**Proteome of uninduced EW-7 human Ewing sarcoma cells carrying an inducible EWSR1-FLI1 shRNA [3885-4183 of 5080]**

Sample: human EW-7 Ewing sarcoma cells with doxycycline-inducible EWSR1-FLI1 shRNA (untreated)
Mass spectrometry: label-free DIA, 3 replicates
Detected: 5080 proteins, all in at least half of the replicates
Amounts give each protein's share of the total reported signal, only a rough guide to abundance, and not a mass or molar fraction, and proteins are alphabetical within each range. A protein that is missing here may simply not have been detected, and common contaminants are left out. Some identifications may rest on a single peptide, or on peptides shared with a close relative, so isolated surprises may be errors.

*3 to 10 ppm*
AAMP Angio-associated migratory cell protein [Q13685]
ABCB10 ATP-binding cassette sub-family B member 10, mitochondrial [Q9NRK6]
ACAD8 Isobutyryl-CoA dehydrogenase, mitochondrial [Q9UKU7]
ACTB Actin, cytoplasmic 1 [P60709]
ACTL6B Actin-like protein 6B [O94805]
ADGRG2 Adhesion G-protein coupled receptor G2 [Q8IZP9]
AGPAT3 1-acyl-sn-glycerol-3-phosphate acyltransferase gamma [Q9NRZ7]
AK6 Adenylate kinase isoenzyme 6 [Q9Y3D8]
ALG2 Alpha-1,3/1,6-mannosyltransferase ALG2 [Q9H553]
ALG6 Dolichyl pyrophosphate Man9GlcNAc2 alpha-1,3-glucosyltransferase [Q9Y672]
ALKBH5 RNA demethylase ALKBH5 [Q6P6C2]
ANAPC5 Anaphase-promoting complex subunit 5 [Q9UJX4]
ANKMY2 Ankyrin repeat and MYND domain-containing protein 2 [Q8IV38]
ANTXR1 Anthrax toxin receptor 1 [Q9H6X2]
AP3S1 AP-3 complex subunit sigma-1 [Q92572]
ARHGEF25 Rho guanine nucleotide exchange factor 25 [Q86VW2]
ARHGEF7 Rho guanine nucleotide exchange factor 7 [Q14155]
ARRB2 Beta-arrestin-2 [P32121]
ASCC1 Activating signal cointegrator 1 complex subunit 1 [Q8N9N2]
ASPSCR1 Tether containing UBX domain for GLUT4 [Q9BZE9]
ATE1 Arginyl-tRNA--protein transferase 1 [O95260]
ATF2 Cyclic AMP-dependent transcription factor ATF-2 [P15336]
ATF7 Cyclic AMP-dependent transcription factor ATF-7 [P17544]
ATPAF1 ATP synthase mitochondrial F1 complex assembly factor 1 [Q5TC12]
BCKDHA 2-oxoisovalerate dehydrogenase subunit alpha, mitochondrial [P12694]
BCL7C B-cell CLL/lymphoma 7 protein family member C [Q8WUZ0]
BMI1 Polycomb complex protein BMI-1 [P35226]
BRAT1 Integrator complex assembly factor BRAT1 [Q6PJG6]
C17orf75 Protein Njmu-R1 [Q9HAS0]
C9orf78 Splicing factor C9orf78 [Q9NZ63]
CALCOCO1 Calcium-binding and coiled-coil domain-containing protein 1 [Q9P1Z2]
CAMK2G Calcium/calmodulin-dependent protein kinase type II subunit gamma [Q13555]
CASP6 Caspase-6 [P55212]
CBL E3 ubiquitin-protein ligase CBL [P22681]
CCDC51 Mitochondrial potassium channel [Q96ER9]
CCDC9 Coiled-coil domain-containing protein 9 [Q9Y3X0]
CDK11B Cyclin-dependent kinase 11B [P21127]
CDK12 Cyclin-dependent kinase 12 [Q9NYV4]
CDK13 Cyclin-dependent kinase 13 [Q14004]
CDK18 Cyclin-dependent kinase 18 [Q07002]
CEBPB CCAAT/enhancer-binding protein beta [P17676]
CENPK Centromere protein K [Q9BS16]
CHD2 Chromodomain-helicase-DNA-binding protein 2 [O14647]
CHMP1A Charged multivesicular body protein 1a [Q9HD42]
CHMP2A Charged multivesicular body protein 2a [O43633]
CHMP3 Charged multivesicular body protein 3 [Q9Y3E7]
CHMP7 Charged multivesicular body protein 7 [Q8WUX9]
CHSY1 Chondroitin sulfate synthase 1 [Q86X52]
CILP Cartilage intermediate layer protein 1 [O75339]
CLTB Clathrin light chain B [P09497]
CNPY3 Protein canopy homolog 3 [Q9BT09]
CNTRL Centriolin [Q7Z7A1]
COMMD3 COMM domain-containing protein 3 [Q9UBI1]
COMMD7 COMM domain-containing protein 7 [Q86VX2]
COX20 Cytochrome c oxidase assembly protein COX20, mitochondrial [Q5RI15]
CRADD Death domain-containing protein CRADD [P78560]
CREG1 Protein CREG1 [O75629]
CSPG4 Chondroitin sulfate proteoglycan 4 [Q6UVK1]
CTCF Transcriptional repressor CTCF [P49711]
CUL7 Cullin-7 [Q14999]
CWC22 Pre-mRNA-splicing factor CWC22 homolog [Q9HCG8]
CWF19L2 CWF19-like protein 2 [Q2TBE0]
DAXX Death domain-associated protein 6 [Q9UER7]
DCAF8 DDB1- and CUL4-associated factor 8 [Q5TAQ9]
DCP1A mRNA-decapping enzyme 1A [Q9NPI6]
DDB2 DNA damage-binding protein 2 [Q92466]
DDX31 ATP-dependent DNA helicase DDX31 [Q9H8H2]
DDX51 ATP-dependent RNA helicase DDX51 [Q8N8A6]
DHRS7B Dehydrogenase/reductase SDR family member 7B [Q6IAN0]
DLGAP4 Disks large-associated protein 4 [Q9Y2H0]
DNAJC17 DnaJ homolog subfamily C member 17 [Q9NVM6]
DNAJC19 Mitochondrial import inner membrane translocase subunit TIM14 [Q96DA6]
DPCD Protein DPCD [Q9BVM2]
DPY19L3 Protein C-mannosyl-transferase DPY19L3 [Q6ZPD9]
DUSP3 Dual specificity protein phosphatase 3 [P51452]
DYNLL2 Dynein light chain 2, cytoplasmic [Q96FJ2]
DYNLRB1 Dynein light chain roadblock-type 1 [Q9NP97]
DYNLT3 Dynein light chain Tctex-type 3 [P51808]
EGLN1 Egl nine homolog 1 [Q9GZT9]
EHD2 EH domain-containing protein 2 [Q9NZN4]
EHMT1 Histone-lysine N-methyltransferase EHMT1 [Q9H9B1]
EIF1AX Eukaryotic translation initiation factor 1A, X-chromosomal [P47813]
ELOVL1 Very long chain fatty acid elongase 1 [Q9BW60]
EMC10 ER membrane protein complex subunit 10 [Q5UCC4]
ENPP7 Ectonucleotide pyrophosphatase/phosphodiesterase family member 7 [Q6UWV6]
ENY2 Transcription and mRNA export factor ENY2 [Q9NPA8]
EPHA3 Ephrin type-A receptor 3 [P29320]
EPHB1 Ephrin type-B receptor 1 [P54762]
ERG28 Ergosterol biosynthetic protein 28 homolog [Q9UKR5]
F9 Coagulation factor IX [P00740]
FADS3 Fatty acid desaturase 3 [Q9Y5Q0]
FAHD2A Oxaloacetate tautomerase FAHD2A, mitochondrial [Q96GK7]
FAM83H Protein FAM83H [Q6ZRV2]
FLYWCH2 FLYWCH family member 2 [Q96CP2]
FNBP1L Formin-binding protein 1-like [Q5T0N5]
FNBP4 Formin-binding protein 4 [Q8N3X1]
FRMPD3 FERM and PDZ domain-containing protein 3 [Q5JV73]
FTL Ferritin light chain [P02792]
G6PC3 Glucose-6-phosphatase 3 [Q9BUM1]
GDAP1 Ganglioside-induced differentiation-associated protein 1 [Q8TB36]
GDF10 Growth/differentiation factor 10 [P55107]
GGA1 ADP-ribosylation factor-binding protein GGA1 [Q9UJY5]
GHDC GH3 domain-containing protein [Q8N2G8]
GLMN Glomulin [Q92990]
GNAS Guanine nucleotide-binding protein G(s) subunit alpha isoforms XLas [Q5JWF2]
GOLT1B Vesicle transport protein GOT1B [Q9Y3E0]
GOSR1 Golgi SNAP receptor complex member 1 [O95249]
GSE1 Genetic suppressor element 1 [Q14687]
GTF2IRD1 General transcription factor II-I repeat domain-containing protein 1 [Q9UHL9]
GTPBP6 Putative GTP-binding protein 6 [O43824]
HAX1 HCLS1-associated protein X-1 [O00165]
HIF1AN Hypoxia-inducible factor 1-alpha inhibitor [Q9NWT6]
HLTF Helicase-like transcription factor [Q14527]
HMGXB3 HMG domain-containing protein 3 [Q12766]
HMMR Hyaluronan mediated motility receptor [O75330]
HOOK2 Protein Hook homolog 2 [Q96ED9]
IFIT2 Interferon-induced protein with tetratricopeptide repeats 2 [P09913]
IFIT5 Interferon-induced protein with tetratricopeptide repeats 5 [Q13325]
IGBP1 Immunoglobulin-binding protein 1 [P78318]
IMPG2 Interphotoreceptor matrix proteoglycan 2 [Q9BZV3]
INTS11 Integrator complex subunit 11 [Q5TA45]
INTS14 Integrator complex subunit 14 [Q96SY0]
ISCA1 Iron-sulfur cluster assembly 1 homolog, mitochondrial [Q9BUE6]
ISOC1 Isochorismatase domain-containing protein 1 [Q96CN7]
ITGA5 Integrin alpha-5 [P08648]
ITPR1 Inositol 1,4,5-trisphosphate-gated calcium channel ITPR1 [Q14643]
ITPRID2 Protein ITPRID2 [P28290]
JPT2 Jupiter microtubule associated homolog 2 [Q9H910]
KLB Beta-klotho [Q86Z14]
KRTCAP2 Dolichyl-diphosphooligosaccharide--protein glycosyltransferase subunit KCP2 [Q8N6L1]
LAMTOR4 Ragulator complex protein LAMTOR4 [Q0VGL1]
LEO1 RNA polymerase-associated protein LEO1 [Q8WVC0]
LIPA Lysosomal acid lipase/cholesteryl ester hydrolase [P38571]
LRRC57 Leucine-rich repeat-containing protein 57 [Q8N9N7]
LRWD1 Leucine-rich repeat and WD repeat-containing protein 1 [Q9UFC0]
LSM1 U6 snRNA-associated Sm-like protein LSm1 [O15116]
LSM6 U6 snRNA-associated Sm-like protein LSm6 [P62312]
LSR Lipolysis-stimulated lipoprotein receptor [Q86X29]
LYRM4 LYR motif-containing protein 4 [Q9HD34]
MAD1L1 Mitotic spindle assembly checkpoint protein MAD1 [Q9Y6D9]
MALSU1 Mitochondrial assembly of ribosomal large subunit protein 1 [Q96EH3]
MANBA Beta-mannosidase [O00462]
MAP3K2 Mitogen-activated protein kinase kinase kinase 2 [Q9Y2U5]
MAP3K7 Mitogen-activated protein kinase kinase kinase 7 [O43318]
MARF1 Meiosis regulator and mRNA stability factor 1 [Q9Y4F3]
MAST2 Microtubule-associated serine/threonine-protein kinase 2 [Q6P0Q8]
MBLAC2 Acyl-coenzyme A thioesterase MBLAC2 [Q68D91]
MED20 Mediator of RNA polymerase II transcription subunit 20 [Q9H944]
METTL14 N(6)-adenosine-methyltransferase non-catalytic subunit METTL14 [Q9HCE5]
MFSD10 Major facilitator superfamily domain-containing protein 10 [Q14728]
MICU1 Calcium uptake protein 1, mitochondrial [Q9BPX6]
MIOS GATOR2 complex protein MIOS [Q9NXC5]
MPEG1 Macrophage-expressed gene 1 protein [Q2M385]
MRPL53 Large ribosomal subunit protein mL53 [Q96EL3]
MRPL54 Large ribosomal subunit protein mL54 [Q6P161]
MRPS12 Small ribosomal subunit protein uS12m [O15235]
MT-CO3 Cytochrome c oxidase subunit 3 [P00414]
MT-ND4 NADH-ubiquinone oxidoreductase chain 4 [P03905]
MTHFS 5-formyltetrahydrofolate cyclo-ligase [P49914]
MTM1 Myotubularin [Q13496]
MYADM Myeloid-associated differentiation marker [Q96S97]
MYCBP c-Myc-binding protein [Q99417]
MYO1G Unconventional myosin-Ig [B0I1T2]
NAA30 N-alpha-acetyltransferase 30 [Q147X3]
NAA35 N-alpha-acetyltransferase 35, NatC auxiliary subunit [Q5VZE5]
NEU1 Sialidase-1 [Q99519]
NFATC2IP NFATC2-interacting protein [Q8NCF5]
NFIC Nuclear factor 1 C-type [P08651]
NFKBIB NF-kappa-B inhibitor beta [Q15653]
NFRKB Nuclear factor related to kappa-B-binding protein [Q6P4R8]
NFYC Nuclear transcription factor Y subunit gamma [Q13952]
NISCH Nischarin [Q9Y2I1]
NKX2-1 Homeobox protein Nkx-2.1 [P43699]
NMRAL1 NmrA-like family domain-containing protein 1 [Q9HBL8]
NOL7 U3 small nucleolar RNA-associated protein NOL7 [Q9UMY1]
NOMO2 BOS complex subunit NOMO2 [Q5JPE7]
NRM Nurim [Q8IXM6]
NSUN5 28S rRNA (cytosine-C(5))-methyltransferase [Q96P11]
NUDT16L1 Tudor-interacting repair regulator protein [Q9BRJ7]
ORC1 Origin recognition complex subunit 1 [Q13415]
PALS1 Protein PALS1 [Q8N3R9]
PARP4 Protein mono-ADP-ribosyltransferase PARP4 [Q9UKK3]
PATL1 Protein PAT1 homolog 1 [Q86TB9]
PCDH7 Protocadherin-7 [O60245]
PCLAF PCNA-associated factor [Q15004]
PCOLCE2 Procollagen C-endopeptidase enhancer 2 [Q9UKZ9]
PDE3A cGMP-inhibited 3',5'-cyclic phosphodiesterase 3A [Q14432]
PDE4DIP Myomegalin [Q5VU43]
PDK1 [Pyruvate dehydrogenase (acetyl-transferring)] kinase isozyme 1, mitochondrial [Q15118]
PDK4 [Pyruvate dehydrogenase (acetyl-transferring)] kinase isozyme 4, mitochondrial [Q16654]
PDXP Chronophin [Q96GD0]
PEG10 Retrotransposon-derived protein PEG10 [Q86TG7]
PHF3 PHD finger protein 3 [Q92576]
PHF5A PHD finger-like domain-containing protein 5A [Q7RTV0]
PITPNM1 Membrane-associated phosphatidylinositol transfer protein 1 [O00562]
PJA2 E3 ubiquitin-protein ligase Praja-2 [O43164]
POLR3C DNA-directed RNA polymerase III subunit RPC3 [Q9BUI4]
POLRMT DNA-directed RNA polymerase, mitochondrial [O00411]
POP7 Ribonuclease P protein subunit p20 [O75817]
PPP6R2 Serine/threonine-protein phosphatase 6 regulatory subunit 2 [O75170]
PRAMEF12 PRAME family member 12 [O95522]
PRKCD Protein kinase C delta type [Q05655]
PRNP Major prion protein [P04156]
PRPF38B Pre-mRNA-splicing factor 38B [Q5VTL8]
PRPF40B Pre-mRNA-processing factor 40 homolog B [Q6NWY9]
PRUNE1 Exopolyphosphatase PRUNE1 [Q86TP1]
PSME3IP1 PSME3-interacting protein [Q9GZU8]
PSMG1 Proteasome assembly chaperone 1 [O95456]
PTPN14 Tyrosine-protein phosphatase non-receptor type 14 [Q15678]
PTPRE Receptor-type tyrosine-protein phosphatase epsilon [P23469]
PTRHD1 Putative peptidyl-tRNA hydrolase PTRHD1 [Q6GMV3]
PURA Transcriptional activator protein Pur-alpha [Q00577]
RAB23 Ras-related protein Rab-23 [Q9ULC3]
RAB44 Ras-related protein Rab-44 [Q7Z6P3]
RAB6B Ras-related protein Rab-6B [Q9NRW1]
RAB8B Ras-related protein Rab-8B [Q92930]
RABAC1 Prenylated Rab acceptor protein 1 [Q9UI14]
RABGGTB Geranylgeranyl transferase type-2 subunit beta [P53611]
RABL3 Rab-like protein 3 [Q5HYI8]
RALBP1 RalA-binding protein 1 [Q15311]
RANBP6 Ran-binding protein 6 [O60518]
RAP2C Ras-related protein Rap-2c [Q9Y3L5]
RBM19 Probable RNA-binding protein 19 [Q9Y4C8]
RBM45 RNA-binding protein 45 [Q8IUH3]
RBMXL1 RNA binding motif protein, X-linked-like-1 [Q96E39]
REEP4 Receptor expression-enhancing protein 4 [Q9H6H4]
RELCH RAB11-binding protein RELCH [Q9P260]
RETREG3 Reticulophagy regulator 3 [Q86VR2]
RGS9 Regulator of G-protein signaling 9 [O75916]
RHOBTB3 Rho-related BTB domain-containing protein 3 [O94955]
RMND5A E3 ubiquitin-protein transferase RMND5A [Q9H871]
ROR2 Tyrosine-protein kinase transmembrane receptor ROR2 [Q01974]
RPIA Ribose-5-phosphate isomerase [P49247]
RRM2B Ribonucleoside-diphosphate reductase subunit M2 B [Q7LG56]
RRP15 RRP15-like protein [Q9Y3B9]
RRP8 Ribosomal RNA-processing protein 8 [O43159]
RWDD4 RWD domain-containing protein 4 [Q6NW29]
S100A4 Protein S100-A4 [P26447]
SBF1 Myotubularin-related protein 5 [O95248]
SDE2 Splicing regulator SDE2 [Q6IQ49]
SDHC Succinate dehydrogenase cytochrome b560 subunit, mitochondrial [Q99643]
SFSWAP Splicing factor, suppressor of white-apricot homolog [Q12872]
SH3PXD2B SH3 and PX domain-containing protein 2B [A1X283]
SHANK2 SH3 and multiple ankyrin repeat domains protein 2 [Q9UPX8]
SLC12A9 Solute carrier family 12 member 9 [Q9BXP2]
SLC30A7 Zinc transporter 7 [Q8NEW0]
SLC4A1 Band 3 anion transport protein [P02730]
SMAD4 Mothers against decapentaplegic homolog 4 [Q13485]
SMAP1 Stromal membrane-associated protein 1 [Q8IYB5]
SMG1 Serine/threonine-protein kinase SMG1 [Q96Q15]
SMG9 Nonsense-mediated mRNA decay factor SMG9 [Q9H0W8]
SNCA Alpha-synuclein [P37840]
SPG21 Maspardin [Q9NZD8]
SPP2 Secreted phosphoprotein 24 [Q13103]
SQSTM1 Sequestosome-1 [Q13501]
SRFBP1 Serum response factor-binding protein 1 [Q8NEF9]
SSC5D Soluble scavenger receptor cysteine-rich domain-containing protein SSC5D [A1L4H1]
STAU2 Double-stranded RNA-binding protein Staufen homolog 2 [Q9NUL3]
STEAP1 STEAP1 protein [Q9UHE8]
STX18 Syntaxin-18 [Q9P2W9]
STX5 Syntaxin-5 [Q13190]
SUMO1 Small ubiquitin-related modifier 1 [P63165]
SURF1 Surfeit locus protein 1 [Q15526]
SV2B Synaptic vesicle glycoprotein 2B [Q7L1I2]
SYNPO Synaptopodin [Q8N3V7]
TAF4 Transcription initiation factor TFIID subunit 4 [O00268]
TARBP2 RISC-loading complex subunit TARBP2 [Q15633]
TBC1D10A TBC1 domain family member 10A [Q9BXI6]
TIA1 Cytotoxic granule associated RNA binding protein TIA1 [P31483]
TIMM22 Mitochondrial import inner membrane translocase subunit Tim22 [Q9Y584]
TMED1 Transmembrane emp24 domain-containing protein 1 [Q13445]
TMEM167A Protein kish-A [Q8TBQ9]
TRAPPC10 Trafficking protein particle complex subunit 10 [P48553]
TRAPPC2L Trafficking protein particle complex subunit 2-like protein [Q9UL33]
TRAPPC5 Trafficking protein particle complex subunit 5 [Q8IUR0]
TRAPPC8 Trafficking protein particle complex subunit 8 [Q9Y2L5]
TRIM21 E3 ubiquitin-protein ligase TRIM21 [P19474]
TRMT61A tRNA (adenine(58)-N(1))-methyltransferase catalytic subunit TRMT61A [Q96FX7]
TUBG1 Tubulin gamma-1 chain [P23258]
TXNDC9 Thioredoxin domain-containing protein 9 [O14530]
TYSND1 Peroxisomal leader peptide-processing protease [Q2T9J0]
UBA52 Ubiquitin-ribosomal protein eL40 fusion protein [P62987]
UBAC1 Ubiquitin-associated domain-containing protein 1 [Q9BSL1]
UBAP2 Ubiquitin-associated protein 2 [Q5T6F2]
UBE2A Ubiquitin-conjugating enzyme E2 A [P49459]
UBL7 Ubiquitin-like protein 7 [Q96S82]
UIMC1 BRCA1-A complex subunit RAP80 [Q96RL1]
UNC119B Protein unc-119 homolog B [A6NIH7]
USP36 Ubiquitin carboxyl-terminal hydrolase 36 [Q9P275]
UTF1 Undifferentiated embryonic cell transcription factor 1 [Q5T230]
VAMP2 Vesicle-associated membrane protein 2 [P63027]
VCAN Versican core protein [P13611]
VKORC1L1 Vitamin K epoxide reductase complex subunit 1-like protein 1 [Q8N0U8]
VPS33A Vacuolar protein sorting-associated protein 33A [Q96AX1]
VTI1A Vesicle transport through interaction with t-SNAREs homolog 1A [Q96AJ9]
WLS Protein wntless homolog [Q5T9L3]
YEATS4 YEATS domain-containing protein 4 [O95619]
YES1 Tyrosine-protein kinase Yes [P07947]
ZBTB17 Zinc finger and BTB domain-containing protein 17 [Q13105]